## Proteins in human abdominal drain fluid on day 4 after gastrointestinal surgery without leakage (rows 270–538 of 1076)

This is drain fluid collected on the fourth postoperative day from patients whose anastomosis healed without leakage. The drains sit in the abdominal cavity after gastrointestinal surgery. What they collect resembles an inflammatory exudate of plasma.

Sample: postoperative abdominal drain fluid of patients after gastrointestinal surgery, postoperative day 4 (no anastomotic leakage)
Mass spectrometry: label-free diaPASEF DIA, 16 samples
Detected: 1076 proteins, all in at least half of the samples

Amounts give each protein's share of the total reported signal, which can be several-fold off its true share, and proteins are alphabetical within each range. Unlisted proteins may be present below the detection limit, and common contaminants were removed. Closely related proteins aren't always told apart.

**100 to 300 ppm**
ACP1 (Low molecular weight phosphotyrosine protein phosphatase) [P24666]; ACTBL2 (Beta-actin-like protein 2) [Q562R1]; ACTR2 (Actin-related protein 2) [P61160]; ACTR3 (Actin-related protein 3) [P61158]; AHNAK (Neuroblast differentiation-associated protein AHNAK) [Q09666]; ANXA1 (Annexin A1) [P04083]; ANXA2 (Annexin A2) [P07355]; APMAP (Adipocyte plasma membrane-associated protein) [Q9HDC9]; APOC4 (Apolipoprotein C-IV) [P55056]; ARF4/ARF5 (ADP-ribosylation factor 4) [P18085]; ARPC2 (Actin-related protein 2/3 complex subunit 2) [O15144]; ARPC4 (Actin-related protein 2/3 complex subunit 4) [P59998]; ARPC5 (Actin-related protein 2/3 complex subunit 5) [O15511]; BPGM (Bisphosphoglycerate mutase) [P07738]; CALR (Calreticulin) [P27797]; CAP1 (Adenylyl cyclase-associated protein 1) [Q01518]; CAPN2 (Calpain-2 catalytic subunit) [P17655]; CAPZB (F-actin-capping protein subunit beta) [P47756]; CD44 (CD44 antigen) [P16070]; CDH5 (Cadherin-5) [P33151]; CETP (Cholesteryl ester transfer protein) [P11597]; CFHR3/CFHR4 (Complement factor H-related protein 3) [Q02985]; CFHR5 (Complement factor H-related protein 5) [Q9BXR6]; CHI3L1 (Chitinase-3-like protein 1) [P36222]; CLIC1 (Chloride intracellular channel protein 1) [O00299]; CLTC (Clathrin heavy chain 1) [Q00610]; CNDP1 (Beta-Ala-His dipeptidase) [Q96KN2].
COL6A1 (Collagen alpha-1(VI) chain) [P12109]; COL6A3 (Collagen alpha-3(VI) chain) [P12111]; COTL1 (Coactosin-like protein) [Q14019]; CRTAC1 (Cartilage acidic protein 1) [Q9NQ79]; CSF1R (Macrophage colony-stimulating factor 1 receptor) [P07333]; CTSD (Cathepsin D) [P07339]; EEF2 (Elongation factor 2) [P13639]; EZR (Ezrin) [P15311]; FCN2 (Ficolin-2) [Q15485]; FLNA (Filamin-A) [P21333]; FSTL1 (Follistatin-related protein 1) [Q12841]; G6PD (Glucose-6-phosphate 1-dehydrogenase) [P11413]; GCA (Grancalcin) [P28676]; GGH (Gamma-glutamyl hydrolase) [Q92820]; GSR (Glutathione reductase, mitochondrial) [P00390]; GSTO1 (Glutathione S-transferase omega-1) [P78417]; GSTP1 (Glutathione S-transferase P) [P09211]; HGFAC (Hepatocyte growth factor activator serine protease) [Q04756]; HNRNPA2B1 (Heterogeneous nuclear ribonucleoproteins A2/B1) [P22626]; HNRNPAB (Heterogeneous nuclear ribonucleoprotein A/B) [Q99729]; HSP90AA1 (Heat shock protein HSP 90-alpha) [P07900]; HSP90AB1 (Heat shock protein HSP 90-beta) [P08238]; HSP90B1 (Endoplasmin) [P14625]; HSPA1A/HSPA1B (Heat shock 70 kDa protein 1A) [P0DMV8]; HSPA5 (Endoplasmic reticulum chaperone BiP) [P11021]; HSPG2 (Basement membrane-specific heparan sulfate proteoglycan core protein) [P98160]; IGFBP2 (Insulin-like growth factor-binding protein 2) [P18065].
IGFBP3 (Insulin-like growth factor-binding protein 3) [P17936]; IGFBP4 (Insulin-like growth factor-binding protein 4) [P22692]; IGFBP6 (Insulin-like growth factor-binding protein 6) [P24592]; IGHV1-18 (Immunoglobulin heavy variable 1-18) [A0A0C4DH31]; IGHV1-3 (Immunoglobulin heavy variable 1-3) [A0A0C4DH29]; IGHV1-45 (Immunoglobulin heavy variable 1-45) [A0A0A0MS14]; IGHV2-5 (Immunoglobulin heavy variable 2-5) [P01817]; IGHV3OR15-7 (Immunoglobulin heavy variable 3/OR15-7 (pseudogene)) [A0AAG2TV02]; IGKV1-16 (Immunoglobulin kappa variable 1-16) [P04430]; IGKV1-39/IGKV1D-39 (Immunoglobulin kappa variable 1-39) [P01597]; IGKV1-8 (Immunoglobulin kappa variable 1-8) [A0A0C4DH67]; IGKV1D-16 (Immunoglobulin kappa variable 1D-16) [P01601]; IGKV2-40/IGKV2D-40 (Immunoglobulin kappa variable 2-40) [A0A087WW87]; IGLC7 (Immunoglobulin lambda constant 7) [A0M8Q6]; IGLV1-36 (Immunoglobulin lambda variable 1-36) [A0A0B4J1U3]; IGLV3-25 (Immunoglobulin lambda variable 3-25) [P01717]; IGLV3-27 (Immunoglobulin lambda variable 3-27) [P01718]; IGLV5-45 (Immunoglobulin lambda variable 5-45) [A0A087WSX0]; LDHB (L-lactate dehydrogenase B chain) [P07195]; LTA4H (Leukotriene A-4 hydrolase) [P09960]; MACROH2A1 (Core histone macro-H2A.1) [O75367]; MASP1 (Mannan-binding lectin serine protease 1) [P48740]; MASP2 (Mannan-binding lectin serine protease 2) [O00187]; MBL2 (Mannose-binding protein C) [P11226]; MDH1 (Malate dehydrogenase, cytoplasmic) [P40925]; MIF (Macrophage migration inhibitory factor) [P14174]; MMP2 (72 kDa type IV collagenase) [P08253].
MMP8 (Neutrophil collagenase) [P22894]; MNDA (Myeloid cell nuclear differentiation antigen) [P41218]; MST1 (Hepatocyte growth factor-like protein) [P26927]; MYH9 (Myosin-9) [P35579]; MYL12B/MYL12A (Myosin regulatory light chain 12B) [O14950]; NME1/NME2 (Nucleoside diphosphate kinase A) [P15531]; OAF (Out at first protein homolog) [Q86UD1]; OGN (Mimecan) [P20774]; PARK7 (Parkinson disease protein 7) [Q99497]; PGAM2/PGAM1 (Phosphoglycerate mutase 2) [P15259]; PGLYRP1 (Peptidoglycan recognition protein 1) [O75594]; PIGR (Polymeric immunoglobulin receptor) [P01833]; PNP (Purine nucleoside phosphorylase) [P00491]; POSTN (Periostin) [Q15063]; PPIB (Peptidyl-prolyl cis-trans isomerase B) [P23284]; PRDX1 (Peroxiredoxin-1) [Q06830]; PRDX5 (Peroxiredoxin-5, mitochondrial) [P30044]; PROZ (Vitamin K-dependent protein Z) [P22891]; PSME1 (Proteasome activator complex subunit 1) [Q06323]; PTGDS (Prostaglandin-H2 D-isomerase) [P41222]; RAB6A/RAB6B (Ras-related protein Rab-6A) [P20340]; RAC2 (Ras-related C3 botulinum toxin substrate 2) [P15153]; RAN (GTP-binding nuclear protein Ran) [P62826]; RAP1B/RAP1A (Ras-related protein Rap-1b) [P61224]; RHOA (Transforming protein RhoA) [P61586]; RNASE1 (Ribonuclease pancreatic) [P07998]; S100A4 (Protein S100-A4) [P26447].
SELENBP1 (Methanethiol oxidase) [Q13228]; SELL (L-selectin) [P14151]; SERPINA5 (Plasma serine protease inhibitor) [P05154]; SH3BGRL3 (SH3 domain-binding glutamic acid-rich-like protein 3) [Q9H299]; TAGLN2 (Transgelin-2) [P37802]; TNC (Tenascin) [P24821]; TNXB (Tenascin-X) [P22105]; TXN (Thioredoxin) [P10599]; VCAN (Versican core protein) [P13611]; VSIG4 (V-set and immunoglobulin domain-containing protein 4) [Q9Y279]; VWF (von Willebrand factor) [P04275]; WDR1 (WD repeat-containing protein 1) [O75083]; YWHAB (14-3-3 protein beta/alpha) [P31946]; YWHAG (14-3-3 protein gamma) [P61981].

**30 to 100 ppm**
ABCB9 (ABC-type oligopeptide transporter ABCB9) [Q9NP78]; ABI3BP (Target of Nesh-SH3) [Q7Z7G0]; ACLY (ATP-citrate synthase) [P53396]; ACTN1 (Alpha-actinin-1) [P12814]; ACTN4 (Alpha-actinin-4) [O43707]; AHCY (Adenosylhomocysteinase) [P23526]; AIF1 (Allograft inflammatory factor 1) [P55008]; AK1 (Adenylate kinase isoenzyme 1) [P00568]; ALAD (Delta-aminolevulinic acid dehydratase) [P13716]; ANG (Angiogenin) [P03950]; ANK1 (Ankyrin-1) [P16157]; ANPEP (Aminopeptidase N) [P15144]; ANXA3 (Annexin A3) [P12429]; ANXA5 (Annexin A5) [P08758]; ARF5 (ADP-ribosylation factor 5) [P84085]; ARHGAP1 (Rho GTPase-activating protein 1) [Q07960]; ARHGDIA (Rho GDP-dissociation inhibitor 1) [P52565]; ARPC1B (Actin-related protein 2/3 complex subunit 1B) [O15143]; ARPC3 (Actin-related protein 2/3 complex subunit 3) [O15145]; BPI (Bactericidal permeability-increasing protein) [P17213].
CAPG (Macrophage-capping protein) [P40121]; CAPN1 (Calpain-1 catalytic subunit) [P07384]; CCL18 (C-C motif chemokine 18) [P55774]; CCT8 (T-complex protein 1 subunit theta) [P50990]; CD248 (Endosialin) [Q9HCU0]; CD93 (Complement component C1q receptor) [Q9NPY3]; CHL1 (Neural cell adhesion molecule L1-like protein) [O00533]; COL18A1 (Collagen alpha-1(XVIII) chain) [P39060]; COL5A1 (Collagen alpha-1(V) chain) [P20908]; COL5A2 (Collagen alpha-2(V) chain) [P05997]; COL6A2 (Collagen alpha-2(VI) chain) [P12110]; COMP (Cartilage oligomeric matrix protein) [P49747]; CRISP3 (Cysteine-rich secretory protein 3) [P54108]; CSTB (Cystatin-B) [P04080]; CTBS (Di-N-acetylchitobiase) [Q01459]; CTSC (Dipeptidyl peptidase 1) [P53634]; CTSZ (Cathepsin Z) [Q9UBR2]; CYRIB (CYFIP-related Rac1 interactor B) [Q9NUQ9]; DDT (D-dopachrome decarboxylase) [P30046]; DPYSL2 (Dihydropyrimidinase-related protein 2) [Q16555].
EFHD2 (EF-hand domain-containing protein D2) [Q96C19]; EIF5A (Eukaryotic translation initiation factor 5A-1) [P63241]; EMILIN2 (EMILIN-2) [Q9BXX0]; ENPP2 (Autotaxin) [Q13822]; EPB42 (Protein 4.2) [P16452]; ESD (S-formylglutathione hydrolase) [P10768]; F13A1 (Coagulation factor XIII A chain) [P00488]; F5 (Coagulation factor V) [P12259]; FAH (Fumarylacetoacetase) [P16930]; FCGR3A (Low affinity immunoglobulin gamma Fc region receptor III-A) [P08637]; FCGR3B/FCGR3A (Low affinity immunoglobulin gamma Fc region receptor III-B) [O75015]; FERMT3 (Fermitin family homolog 3) [Q86UX7]; FKBP1A (Peptidyl-prolyl cis-trans isomerase FKBP1A) [P62942]; GDI2 (Rab GDP dissociation inhibitor beta) [P50395]; GNAI2 (Guanine nucleotide-binding protein G(i) subunit alpha-2) [P04899]; GNPTG (N-acetylglucosamine-1-phosphotransferase subunit gamma) [Q9UJJ9]; GPX1 (Glutathione peroxidase 1) [P07203]; GSS (Glutathione synthetase) [P48637]; GYG1 (Glycogenin-1) [P46976]; HK3 (Hexokinase-3) [P52790].
HMGB1 (High mobility group protein B1) [P09429]; HMGB2 (High mobility group protein B2) [P26583]; HNRNPC (Heterogeneous nuclear ribonucleoproteins C1/C2) [P07910]; HNRNPU (Heterogeneous nuclear ribonucleoprotein U) [Q00839]; IDH1 (Isocitrate dehydrogenase [NADP] cytoplasmic) [O75874]; IGF2 (Insulin-like growth factor 2) [P01344]; IGFBP7 (Insulin-like growth factor-binding protein 7) [Q16270]; IGHV3-73 (Immunoglobulin heavy variable 3-73) [A0A0B4J1V6]; IGKV1-27 (Immunoglobulin kappa variable 1-27) [A0A075B6S5]; IGKV1D-8 (Immunoglobulin kappa variable 1D-8) [A0A087WSZ0]; IGKV2D-29 (Immunoglobulin kappa variable 2D-29) [A0A075B6S2]; IGKV2D-30 (Immunoglobulin kappa variable 2D-30) [A0A075B6S6]; IGLV3-1 (Immunoglobulin lambda variable 3-1) [P01715]; IGLV6-57 (Immunoglobulin lambda variable 6-57) [P01721]; IL1RAP (Interleukin-1 receptor accessory protein) [Q9NPH3]; IQGAP1 (Ras GTPase-activating-like protein IQGAP1) [P46940]; ITGAM (Integrin alpha-M) [P11215]; ITLN1 (Intelectin-1) [Q8WWA0]; LAMP2 (Lysosome-associated membrane glycoprotein 2) [P13473]; LASP1 (LIM and SH3 domain protein 1) [Q14847].
LCAT (Phosphatidylcholine-sterol acyltransferase) [P04180]; LGALS1 (Galectin-1) [P09382]; LGALS3 (Galectin-3) [P17931]; LILRA3 (Leukocyte immunoglobulin-like receptor subfamily A member 3) [Q8N6C8]; LMNA (Prelamin-A/C) [P02545]; MAN1A1 (Mannosyl-oligosaccharide 1,2-alpha-mannosidase IA) [P33908]; MINPP1 (Multiple inositol polyphosphate phosphatase 1) [Q9UNW1]; MYO15B (Unconventional myosin-XVB) [Q96JP2]; NAGK (N-acetyl-D-glucosamine kinase) [Q9UJ70]; NAMPT (Nicotinamide phosphoribosyltransferase) [P43490]; NCF1B/NCF1 (Putative neutrophil cytosol factor 1B) [A6NI72]; NCL (Nucleolin) [P19338]; NRP1 (Neuropilin-1) [O14786]; OLFM1 (Noelin) [Q99784]; P4HB (Protein disulfide-isomerase) [P07237]; PCBP1 (Poly(rC)-binding protein 1) [Q15365]; PCYOX1 (Prenylcysteine oxidase 1) [Q9UHG3]; PDIA3 (Protein disulfide-isomerase A3) [P30101]; PEBP1 (Phosphatidylethanolamine-binding protein 1) [P30086]; PEPD (Xaa-Pro dipeptidase) [P12955].
PGAM1 (Phosphoglycerate mutase 1) [P18669]; PGM2 (Phosphopentomutase) [Q96G03]; PI16 (Peptidase inhibitor 16) [Q6UXB8]; PLXDC2 (Plexin domain-containing protein 2) [Q6UX71]; PRKCSH (Glucosidase 2 subunit beta) [P14314]; PROC (Vitamin K-dependent protein C) [P04070]; PROCR (Endothelial protein C receptor) [Q9UNN8]; PSMA1 (Proteasome subunit alpha type-1) [P25786]; PSMA3 (Proteasome subunit alpha type-3) [P25788]; PSMA4 (Proteasome subunit alpha type-4) [P25789]; PSMA6 (Proteasome subunit alpha type-6) [P60900]; PSMA7 (Proteasome subunit alpha type-7) [O14818]; PYGL (Glycogen phosphorylase, liver form) [P06737]; RAB5A/RAB5C/RAB5B (Ras-related protein Rab-5A) [P20339]; RAB7A (Ras-related protein Rab-7a) [P51149]; RAC1 (Ras-related C3 botulinum toxin substrate 1) [P63000]; S100A12 (Protein S100-A12) [P80511]; SAMHD1 (Deoxynucleoside triphosphate triphosphohydrolase SAMHD1) [Q9Y3Z3]; SERPINB10 (Serpin B10) [P48595]; SERPINE1 (Plasminogen activator inhibitor 1) [P05121].
SLC2A1 (Solute carrier family 2, facilitated glucose transporter member 1) [P11166]; SNCA (Alpha-synuclein) [P37840]; SOD1 (Superoxide dismutase [Cu-Zn]) [P00441]; SOD2 (Superoxide dismutase [Mn], mitochondrial) [P04179]; SPARC (SPARC) [P09486]; SPON1 (Spondin-1) [Q9HCB6]; SPTA1 (Spectrin alpha chain, erythrocytic 1) [P02549]; SPTB (Spectrin beta chain, erythrocytic) [P11277]; STOM (Stomatin) [P27105]; SVEP1 (Sushi, von Willebrand factor type A, EGF and pentraxin domain-containing protein 1) [Q4LDE5]; TFRC (Transferrin receptor protein 1) [P02786]; THBS1 (Thrombospondin-1) [P07996]; TLN1 (Talin-1) [Q9Y490]; TPD52L2 (Tumor protein D54) [O43399]; TPM1 (Tropomyosin alpha-1 chain) [P09493]; TUBB (Tubulin beta chain) [P07437]; TUBB4B (Tubulin beta-4B chain) [P68371]; TYMP (Thymidine phosphorylase) [P19971]; UBA1 (Ubiquitin-like modifier-activating enzyme 1) [P22314]; UGP2 (UTP--glucose-1-phosphate uridylyltransferase) [Q16851].
VASN (Vasorin) [Q6EMK4]; VAT1 (Synaptic vesicle membrane protein VAT-1 homolog) [Q99536]; VCAM1 (Vascular cell adhesion protein 1) [P19320]; VCL (Vinculin) [P18206]; VCP (Transitional endoplasmic reticulum ATPase) [P55072]; VNN1 (Pantetheinase) [O95497]; YWHAH (14-3-3 protein eta) [Q04917].